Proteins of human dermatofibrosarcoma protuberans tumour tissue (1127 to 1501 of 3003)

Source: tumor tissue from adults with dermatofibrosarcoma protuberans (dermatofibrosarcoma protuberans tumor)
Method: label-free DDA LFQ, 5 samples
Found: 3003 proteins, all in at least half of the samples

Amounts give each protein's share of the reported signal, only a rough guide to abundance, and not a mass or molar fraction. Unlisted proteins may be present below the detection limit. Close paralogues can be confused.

1127. HARS1 [74 ppm]
1128. TSNAX [73 ppm]
1129. USP9X [73 ppm]
1130. VASN [73 ppm]
1131. DCX [73 ppm]
1132. YKT6 [73 ppm]
1133. PSMD13 [73 ppm]
1134. NSF [73 ppm]
1135. EPB41L3 [73 ppm]
1136. LRPAP1 [73 ppm]
1137. HSBP1 [73 ppm]
1138. G3BP1 [73 ppm]
1139. HMOX2 [72 ppm]
1140. PUF60 [72 ppm]
1141. COL4A1 [72 ppm]
1142. CRYZ [72 ppm]
1143. PYCARD [72 ppm]
1144. CRK [72 ppm]
1145. TWF2 [72 ppm]
1146. GMFB [72 ppm, found in 4 of 5]
1147. HSPH1 [72 ppm]
1148. EIF3C/EIF3CL [72 ppm]
1149. PDS5B [72 ppm]
1150. RPA2 [72 ppm]
1151. PSMD8 [72 ppm]
1152. SNTB2 [72 ppm]
1153. HDAC2 [71 ppm]
1154. ANG [71 ppm, found in 4 of 5]
1155. SRSF9 [71 ppm]
1156. FKBP7 [71 ppm]
1157. MAP2K2 [71 ppm]
1158. SSRP1 [71 ppm]
1159. TES [71 ppm]
1160. IMPDH2 [71 ppm]
1161. COPS2 [71 ppm]
1162. INPP1 [71 ppm]
1163. FABP5 [71 ppm]
1164. EIF1/EIF1B [71 ppm]
1165. ENPEP [71 ppm]
1166. COL26A1 [71 ppm]
1167. GLIPR2 [70 ppm]
1168. TIMP1 [70 ppm]
1169. TRIP6 [70 ppm]
1170. SNRPA [70 ppm, found in 4 of 5]
1171. PON2 [70 ppm]
1172. MYDGF [70 ppm]
1173. UBAP2L [70 ppm]
1174. TMED2 [69 ppm]
1175. TNPO1 [69 ppm]
1176. SPCS2 [69 ppm]
1177. SUGT1 [69 ppm]
1178. UBTF [69 ppm]
1179. ACAT1 [69 ppm]
1180. SCPEP1 [69 ppm]
1181. DPY30 [69 ppm]
1182. UBQLN2 [69 ppm]
1183. EIF3D [69 ppm]
1184. FBL [69 ppm]
1185. RPRD1B [69 ppm]
1186. GBP1 [68 ppm]
1187. EZR [68 ppm]
1188. FARSA [68 ppm]
1189. FMNL3 [68 ppm]
1190. ARF6 [68 ppm]
1191. AIP [68 ppm]
1192. HBD [68 ppm]
1193. LONP1 [68 ppm]
1194. CPSF6 [68 ppm]
1195. UBA6 [67 ppm]
1196. COMT [67 ppm]
1197. UQCR10 [67 ppm, found in 3 of 5]
1198. PHPT1 [67 ppm, found in 3 of 5]
1199. SNRPN/SNRPB [67 ppm]
1200. PDHB [67 ppm]
1201. CNOT1 [67 ppm]
1202. SBDS [67 ppm]
1203. PAICS [67 ppm]
1204. TNFAIP2 [67 ppm]
1205. COL16A1 [66 ppm]
1206. ITGA1 [66 ppm]
1207. SEPHS1 [66 ppm]
1208. SACM1L [66 ppm]
1209. PRRC1 [66 ppm]
1210. SART1 [66 ppm]
1211. ERP29 [66 ppm]
1212. APPL1 [66 ppm]
1213. SUCLA2 [66 ppm]
1214. BPNT1 [65 ppm]
1215. RBMXL1 [65 ppm]
1216. KARS1 [65 ppm]
1217. SNRNP40 [65 ppm]
1218. ACIN1 [65 ppm]
1219. GNL1 [65 ppm]
1220. TPP2 [65 ppm]
1221. RPS5 [65 ppm, found in 4 of 5]
1222. GSTK1 [65 ppm]
1223. PCYT2 [65 ppm]
1224. CMBL [65 ppm]
1225. NUDC [64 ppm]
1226. CYCS [64 ppm]
1227. SLC25A24 [64 ppm]
1228. RPL24 [64 ppm]
1229. SH3PXD2B [64 ppm]
1230. HEXA [64 ppm]
1231. TARS1 [64 ppm]
1232. SHMT2 [64 ppm]
1233. RNF213 [63 ppm]
1234. SUCLG2 [63 ppm]
1235. CPNE2 [63 ppm]
1236. SMARCA2 [63 ppm]
1237. PFDN5 [63 ppm]
1238. CGNL1 [63 ppm, found in 3 of 5]
1239. IARS2 [63 ppm]
1240. OMD [63 ppm]
1241. IFIT1 [63 ppm]
1242. FHL1 [63 ppm, found in 4 of 5]
1243. ETHE1 [63 ppm]
1244. PRKRA [62 ppm]
1245. CCDC47 [62 ppm]
1246. PNP [62 ppm]
1247. NRBP1 [62 ppm]
1248. NSFL1C [62 ppm]
1249. SEPTIN5 [62 ppm]
1250. RAB1A [62 ppm, found in 3 of 5]
1251. PRKG1 [61 ppm]
1252. ETFB [61 ppm]
1253. TBCD [61 ppm]
1254. UFL1 [61 ppm]
1255. ADGRE5 [61 ppm]
1256. GNAI1 [61 ppm]
1257. RPL30 [61 ppm]
1258. HINT2 [60 ppm]
1259. CYRIB [60 ppm]
1260. TCOF1 [60 ppm]
1261. TMX4 [60 ppm]
1262. ACTR1B [60 ppm]
1263. PAK2 [60 ppm]
1264. CAPN5 [60 ppm]
1265. AP1M1 [60 ppm]
1266. DDRGK1 [59 ppm]
1267. GNS [59 ppm]
1268. ATP5ME [59 ppm]
1269. TNPO2 [59 ppm]
1270. BAX [59 ppm]
1271. GNG12 [59 ppm, found in 3 of 5]
1272. CDC42EP4 [59 ppm]
1273. RPS8 [59 ppm]
1274. NAGA [59 ppm]
1275. BAIAP2 [59 ppm]
1276. ISOC1 [59 ppm]
1277. PDLIM7 [59 ppm]
1278. ADSL [58 ppm]
1279. CTNNBL1 [58 ppm]
1280. AHSA1 [58 ppm]
1281. ZMPSTE24 [58 ppm]
1282. GORASP2 [58 ppm]
1283. OXCT1 [58 ppm]
1284. DPT [58 ppm, found in 3 of 5]
1285. SRP72 [58 ppm]
1286. TTLL12 [58 ppm]
1287. CMA1 [58 ppm]
1288. TTC38 [58 ppm]
1289. UQCRB [58 ppm]
1290. TOR1AIP1 [58 ppm]
1291. CMAS [58 ppm]
1292. LSM3 [58 ppm]
1293. SNRNP70 [57 ppm]
1294. DNAJB11 [57 ppm]
1295. LARS1 [57 ppm]
1296. SEC24D [57 ppm]
1297. SKIC8 [57 ppm]
1298. RAD21 [57 ppm]
1299. AFDN [57 ppm]
1300. LSM2 [57 ppm]
1301. DAG1 [57 ppm]
1302. MAP2 [57 ppm]
1303. RANBP3 [57 ppm]
1304. H1-10 [56 ppm]
1305. CFD [56 ppm, found in 4 of 5]
1306. CORO7 [56 ppm]
1307. UBA3 [56 ppm]
1308. APOE [56 ppm]
1309. VAPB [56 ppm, found in 4 of 5]
1310. PHGDH [56 ppm, found in 4 of 5]
1311. LSM8 [56 ppm]
1312. XPNPEP2 [56 ppm, found in 3 of 5]
1313. MSH2 [56 ppm]
1314. COX5B [56 ppm]
1315. ARPC5 [56 ppm]
1316. MTCH2 [56 ppm]
1317. SNX5 [55 ppm]
1318. UACA [55 ppm]
1319. EFHD1 [55 ppm]
1320. KDSR [55 ppm]
1321. EGFR [55 ppm]
1322. AP3M1 [55 ppm]
1323. ITGA11 [55 ppm]
1324. NT5C2 [55 ppm]
1325. AEBP1 [55 ppm]
1326. ETFA [55 ppm]
1327. SELENOM [55 ppm]
1328. POLR2B [55 ppm]
1329. SCP2 [55 ppm]
1330. GGCT [55 ppm]
1331. SEL1L [55 ppm]
1332. CD276 [55 ppm]
1333. IGKV4-1 [55 ppm]
1334. RTN3 [55 ppm]
1335. RABEP1 [54 ppm]
1336. DRAP1 [54 ppm]
1337. ILVBL [54 ppm]
1338. HAGH [54 ppm]
1339. DNAJA1 [54 ppm]
1340. CCAR1 [54 ppm]
1341. MXRA7 [54 ppm]
1342. SNRPD2 [54 ppm]
1343. PYGL [54 ppm]
1344. MANF [54 ppm]
1345. MYG1 [54 ppm]
1346. NGFR [54 ppm]
1347. SH3GLB2 [54 ppm]
1348. SNRPC [54 ppm]
1349. SNTB1 [54 ppm]
1350. DNAJC8 [53 ppm]
1351. CNBP [53 ppm]
1352. STAT5B [53 ppm]
1353. MX1 [53 ppm]
1354. BUB3 [53 ppm]
1355. PPP5C [53 ppm]
1356. HEBP1 [53 ppm]
1357. NDUFA8 [53 ppm]
1358. PTPN11 [53 ppm]
1359. AIFM1 [53 ppm]
1360. PURB [53 ppm, found in 4 of 5]
1361. TOMM70 [53 ppm]
1362. NAMPT [53 ppm]
1363. NDUFS3 [53 ppm]
1364. FXR1 [53 ppm]
1365. GOLGA2 [53 ppm]
1366. FNTA [53 ppm]
1367. ALDH6A1 [52 ppm]
1368. MESD [52 ppm]
1369. IST1 [52 ppm]
1370. RAB5A [52 ppm]
1371. DCPS [52 ppm, found in 4 of 5]
1372. TMX3 [52 ppm]
1373. PLOD2 [52 ppm]
1374. PGM5 [52 ppm]
1375. ITGA5 [52 ppm]
1376. TINAGL1 [52 ppm]
1377. DPP3 [52 ppm]
1378. NDUFA9 [52 ppm]
1379. EPS15 [52 ppm]
1380. APEH [52 ppm]
1381. FDPS [52 ppm, found in 3 of 5]
1382. PFN2 [52 ppm]
1383. RPS6 [52 ppm, found in 4 of 5]
1384. RBP4 [52 ppm]
1385. SERPINA6 [52 ppm]
1386. QNG1 [51 ppm]
1387. CBX3 [51 ppm]
1388. GUSB [51 ppm]
1389. EIF4B [51 ppm]
1390. TOM1 [51 ppm]
1391. MYO6 [51 ppm]
1392. JCAD [51 ppm]
1393. MAN2B1 [51 ppm]
1394. CYC1 [51 ppm]
1395. ARHGAP17 [51 ppm]
1396. SEC24C [51 ppm]
1397. PALM [51 ppm]
1398. SUPT5H [51 ppm]
1399. SRP68 [51 ppm]
1400. RAB35 [50 ppm]
1401. QKI [50 ppm]
1402. FAF2 [50 ppm]
1403. GPC1 [50 ppm]
1404. DHRS7 [50 ppm]
1405. RHOC [50 ppm, found in 4 of 5]
1406. ASMTL [50 ppm]
1407. PROS1 [50 ppm]
1408. IKBIP [50 ppm]
1409. DIABLO [50 ppm]
1410. UROD [50 ppm]
1411. GALNT2 [50 ppm, found in 4 of 5]
1412. ABCE1 [50 ppm]
1413. AP3D1 [50 ppm]
1414. POR [50 ppm]
1415. SLC25A11 [50 ppm]
1416. APPL2 [50 ppm]
1417. TRA2B [49 ppm]
1418. PSMB7 [49 ppm, found in 4 of 5]
1419. TACO1 [49 ppm]
1420. RFTN1 [49 ppm]
1421. SNW1 [49 ppm]
1422. TSC22D1 [49 ppm, found in 4 of 5]
1423. AP2S1 [49 ppm, found in 4 of 5]
1424. SDF2L1 [49 ppm]
1425. PTPRG [49 ppm]
1426. NOP58 [49 ppm]
1427. DDX46 [49 ppm]
1428. HEBP2 [49 ppm, found in 4 of 5]
1429. LUC7L2 [49 ppm]
1430. VDAC3 [49 ppm]
1431. DPYSL4 [49 ppm, found in 4 of 5]
1432. HSPA12B [49 ppm, found in 4 of 5]
1433. CHMP4B [49 ppm]
1434. LZIC [49 ppm]
1435. NASP [48 ppm]
1436. NDUFAB1 [48 ppm]
1437. SH3GL1 [48 ppm]
1438. FARSB [48 ppm]
1439. SCRN2 [48 ppm]
1440. PSMB5 [48 ppm, found in 4 of 5]
1441. C1S [48 ppm, found in 4 of 5]
1442. PSMA1 [48 ppm]
1443. BZW1 [48 ppm]
1444. ALDH1B1 [48 ppm]
1445. OXSR1 [48 ppm]
1446. U2AF1 [48 ppm, found in 4 of 5]
1447. STXBP1 [48 ppm]
1448. GBF1 [48 ppm]
1449. NUP62 [48 ppm]
1450. DLAT [48 ppm]
1451. HIBCH [48 ppm]
1452. PLEKHA6 [48 ppm]
1453. LYPLA1 [47 ppm]
1454. EHD3 [47 ppm]
1455. ADPRS [47 ppm]
1456. SNX9 [47 ppm]
1457. TWF1 [47 ppm]
1458. TNN [47 ppm]
1459. PSMD3 [47 ppm]
1460. DYNC1LI1 [47 ppm]
1461. VAMP2 [47 ppm]
1462. ECM1 [47 ppm, found in 4 of 5]
1463. CD163 [47 ppm]
1464. ACOT1 [47 ppm]
1465. C11orf54 [47 ppm]
1466. PPIL1 [46 ppm, found in 4 of 5]
1467. KRT14 [46 ppm]
1468. RBM25 [46 ppm, found in 4 of 5]
1469. ACADM [46 ppm]
1470. SNX6 [46 ppm]
1471. CSNK2A1/CSNK2A3 [46 ppm]
1472. NPEPL1 [46 ppm]
1473. PLOD1 [46 ppm]
1474. PFKP [46 ppm]
1475. EPS8 [46 ppm]
1476. LMCD1 [46 ppm]
1477. MCTS1/MCTS2 [46 ppm]
1478. TIPRL [46 ppm]
1479. GPS1 [46 ppm]
1480. PITPNA [46 ppm]
1481. CSDE1 [46 ppm]
1482. HM13 [46 ppm]
1483. COL5A3 [46 ppm, found in 4 of 5]
1484. EPN1 [46 ppm]
1485. SSBP1 [45 ppm]
1486. PAPSS1 [45 ppm]
1487. COPS8 [45 ppm]
1488. OSTF1 [45 ppm]
1489. YARS1 [45 ppm]
1490. GNA13 [45 ppm]
1491. RCC1 [45 ppm, found in 4 of 5]
1492. GNB4 [45 ppm]
1493. SMARCA5 [45 ppm]
1494. QDPR [45 ppm]
1495. DLG1 [45 ppm]
1496. RAP1GDS1 [45 ppm]
1497. ATP5PO [45 ppm]
1498. ISYNA1 [45 ppm]
1499. SDHB [44 ppm]
1500. GOLGB1 [44 ppm]
1501. G3BP2 [44 ppm, found in 4 of 5]